**Nuclear TurboID labelling in young guard cells of Arabidopsis thaliana seedlings compared with wild type**

This item compares two kinds of five-day-old seedlings, each soaked in biotin for 3 hours. One set expresses a nuclear-localised TurboID biotin ligase from the FAMA promoter, which is active only in young guard cells. The other set is wild-type Col-0 seedlings. Biotinylated proteins were captured on streptavidin beads, so proteins enriched over wild type mark the nuclear environment of this rare cell type, together with anything that binds the ligase itself.

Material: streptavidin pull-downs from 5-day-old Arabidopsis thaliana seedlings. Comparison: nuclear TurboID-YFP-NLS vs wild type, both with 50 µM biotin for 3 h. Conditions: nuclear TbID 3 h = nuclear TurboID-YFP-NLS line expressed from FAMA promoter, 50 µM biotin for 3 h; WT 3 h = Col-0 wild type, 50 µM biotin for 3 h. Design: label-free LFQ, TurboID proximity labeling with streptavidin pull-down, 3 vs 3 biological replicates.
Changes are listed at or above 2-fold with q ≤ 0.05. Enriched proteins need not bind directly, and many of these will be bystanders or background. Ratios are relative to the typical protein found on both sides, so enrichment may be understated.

Of 2040 proteins tested, 105 were enriched.

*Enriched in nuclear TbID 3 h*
gene_or_accession,accession,protein_name,factor
HOP1,Q9LNB6,Hsp70-Hsp90 organizing protein 1,360×
At1g13930,Q9XI93,Nodulin-related protein 2,97×
ARID3,Q940Y3,AT-rich interactive domain-containing protein 3,43×
FREE1,Q9ASS2,Protein FREE1,34×
CRWN1,F4HRT5,Protein CROWDED NUCLEI 1,33×
At2g20330,AT2G20330,Transducin/WD40 repeat-like superfamily protein,20×
AT4G39680,AT4G39680,SAP domain-containing protein,18×
BPA1,Q9LFD5,Binding partner of ACD11 1,16×
SYD,F4IHS2,Chromatin structure-remodeling complex protein SYD,13×
At2g25970,AT2G25970,KH domain-containing protein,11×
AT1G17210.1,AT1G17210.1,IAP-like protein 1,9.4×
UBP14,Q8L6Y1,Ubiquitin carboxyl-terminal hydrolase 14,7.5×
HDG2,Q94C37,Homeobox-leucine zipper protein HDG2,6.9×
At5g12410,AT5G12410,THUMP domain-containing protein,6.9×
AT3G54760,AT3G54760,dentin sialophosphoprotein-related,6.9×
At3g26560,Q38953,Probable pre-mRNA-splicing factor ATP-dependent RNA helicase DEAH5,6.3×
PAL1,P35510,Phenylalanine ammonia-lyase 1,6×
AT5G50700,AT5G50700,hydroxysteroid dehydrogenase 1,5.9×
HAC1,Q9C5X9,Histone acetyltransferase HAC1,5.2×
P23-1,Q8L7U4,Co-chaperone protein p23-1,5.2×
RSA1,F4IS91,Protein SHORT ROOT IN SALT MEDIUM 1,5×
BHLH3,O23487,Transcription factor bHLH3,5×
At5g46070,AT5G46070,Guanylate-binding family protein,5×
BIM2,Q9CAA4,Transcription factor BIM2,4.2×
VIP4,Q9FNQ0,Protein LEO1 homolog,4.1×
DRP1C,Q8LF21,Phragmoplastin DRP1C,3.9×
At5g40420,Q39165,Oleosin 21.2 kDa,3.7×
VHA-B1/VHA-B3/VHA-B2,P11574,V-type proton ATPase subunit B1,3.7×
At5g28740,AT5G28740,Tetratricopeptide repeat (TPR)-like superfamily protein,3.5×
PHYB,P14713,Phytochrome B,3.5×
AT4G21660,AT4G21660,proline-rich spliceosome-associated (PSP) family protein,3.5×
UBP5,O22207,Ubiquitin carboxyl-terminal hydrolase 5,3.5×
AT5G08450.3,AT5G08450.3,FUNCTIONS IN: molecular_function unknown,3.5×
VIP2,F4HQA1,Protein PAF1 homolog,3.4×
TPL,Q94AI7,Protein TOPLESS,3.3×
PKL,Q9S775,CHD3-type chromatin-remodeling factor PICKLE,3.2×
AHL3,Q9SB31,AT-hook motif nuclear-localized protein 3,3.1×
At4g36700,F4JQG6,Vicilin-like seed storage protein At4g36700,3×
AT2S4,P15460,2S seed storage protein 4,3×
ATRX,F4HW51,Protein CHROMATIN REMODELING 20,3×
CYP65,Q9FJX0,Peptidyl-prolyl cis-trans isomerase CYP65,2.9×
UBA1,P93028,Ubiquitin-activating enzyme E1 1,2.9×
DRP1A,P42697,Phragmoplastin DRP1A,2.8×
At3g49601,AT3G49601,FUNCTIONS IN: molecular_function unknown,2.8×
DRP2A,Q9SE83,Dynamin-2A,2.8×
RRC1,Q9C5J3,Protein RRC1,2.8×
PANK2,Q8L5Y9,Pantothenate kinase 2,2.6×
CRWN4/BCAT5,Q9FLH0,Protein CROWDED NUCLEI 4,2.5×
SMT1,Q9LM02,Cycloartenol-C-24-methyltransferase,2.5×
At5g14170,Q9FMT4,SWI/SNF complex component SNF12 homolog,2.5×
FIPS5,F4KDH9,FIP1[V]-like protein,2.5×
WLIM2B,Q9M047,LIM domain-containing protein WLIM2b,2.4×
DRP2B,Q9LQ55,Dynamin-2B,2.4×
AT2G47640,AT2G47640,Small nuclear ribonucleoprotein family protein,2.4×
At1g80930,AT1G80930,MIF4G domain-containing protein / MA3 domain-containing protein,2.4×
PRL1,Q42384,Protein pleiotropic regulatory locus 1,2.4×
CDC5,P92948,Cell division cycle 5-like protein,2.4×
At4g08350,Q9STN3,Putative transcription elongation factor SPT5 homolog 1,2.4×
PLDALPHA1,Q38882,Phospholipase D alpha 1,2.3×
PRP8A,Q9SSD2,Pre-mRNA-processing-splicing factor 8A,2.3×
PARP3,Q9FK91,Protein ADP-ribosyltransferase PARP3,2.3×
VRN1,Q8L3W1,B3 domain-containing transcription factor VRN1,2.2×
SAC9,Q7XZU0,Probable phosphoinositide phosphatase SAC9,2.2×
AT1G73460,AT1G73460,Protein kinase superfamily protein,2.2×
DRP1E,Q9FNX5,Phragmoplastin DRP1E,2.1×
INO80,Q8RXS6,Chromatin-remodeling ATPase INO80,2.1×
PTEN2A,Q9LT75,"Phosphatidylinositol 3,4,5-trisphosphate 3-phosphatase and protein-tyrosine-phosphatase PTEN2A",2×

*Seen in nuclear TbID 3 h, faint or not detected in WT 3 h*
id,protein_id,name,replicates_detected
PRP31,Q8RXN6,U4/U6 small nuclear ribonucleoprotein Prp31 homolog,3/3
DOF5.7,Q9LSL6,Dof zinc finger protein DOF5.7,3/3
AT4G23860,AT4G23860,PHD finger protein-related,3/3
At4g33945,AT4G33945,ARM repeat superfamily protein,3/3
FAMA,Q56YJ8,Transcription factor FAMA,3/3
LIP5,Q9SZ15,Protein HOMOLOG OF MAMMALIAN LYST-INTERACTING PROTEIN 5,3/3
NUA,A4GSN8,Nuclear-pore anchor,3/3
SF1,Q9LU44,Splicing factor-like protein 1,3/3
RH46,Q9LYJ9,DEAD-box ATP-dependent RNA helicase 46,3/3
At4g11790,AT4G11790,Pleckstrin homology (PH) domain superfamily protein,3/3
RBP47B',Q8VXZ9,Polyadenylate-binding protein RBP47B',3/3
TIP41L,Q8VXY4,TIP41-like protein,3/3
KAKU4,Q949W6,Protein KAKU4,3/3
NUP1,Q9CAF4,Nuclear pore complex protein NUP1,3/3
At1g43690,AT1G43690,ubiquitin interaction motif-containing protein,3/3
At4g10480,Q9SZY1,Nascent polypeptide-associated complex subunit alpha-like protein 4,3/3
AT3G48060,AT3G48060,BAH domain,3/3
PPC3-1.2,Q9SIU8,Probable protein phosphatase 2C 20,3/3
At2g16860,AT2G16860,GCIP-interacting family protein,3/3
PER1,O04005,1-Cys peroxiredoxin PER1,3/3
AT4G08580,AT4G08580,microfibrillar-associated protein-related,3/3
AT5G51180,AT5G51180,alpha/beta-Hydrolases superfamily protein,3/3
AT2G36480,AT2G36480,ENTH/VHS family protein,3/3
CRWN3,Q9CA42,Protein CROWDED NUCLEI 3,3/3
At5g09620,AT5G09620,Octicosapeptide/Phox/Bem1p family protein,3/3
SMP1,Q9SHY8,Pre-mRNA-splicing factor SLU7-A,3/3
AGD9,Q9FIQ0,Probable ADP-ribosylation factor GTPase-activating protein AGD9,3/3
CSU1,Q9SY88,E3 ubiquitin-protein ligase CSU1,3/3
SWI3D,Q8VY05,SWI/SNF complex subunit SWI3D,3/3
HSP70-8,Q9SKY8,Heat shock 70 kDa protein 8,3/3
BZIP16,Q501B2,bZIP transcription factor 16,3/3
AIH,Q8GWW7,Agmatine deiminase,3/3
At5g53330,AT5G53330,Ubiquitin-associated/translation elongation factor EF1B protein,3/3
At5g38840,AT5G38840,SMAD/FHA domain-containing protein,3/3
LEA29,Q9LW12,Late embryogenesis abundant protein 29,3/3
SWC4,Q8VZL6,SWR1-complex protein 4,3/3
At2g18540,F4IQK5,Vicilin-like seed storage protein At2g18540,3/3
TPR3,Q84JM4,Topless-related protein 3,3/3

Chromatin and nuclear proteins stand out, including the nuclear lamina proteins CROWDED NUCLEI 1 and KAKU4, the nuclear-pore anchor and the chromatin remodellers SPLAYED and CHR20. Splicing factors such as PRP31 and SF1 are also enriched. The Hsp70-Hsp90 organising protein HOP1 and p23 are chaperones that may bind the ligase while it folds.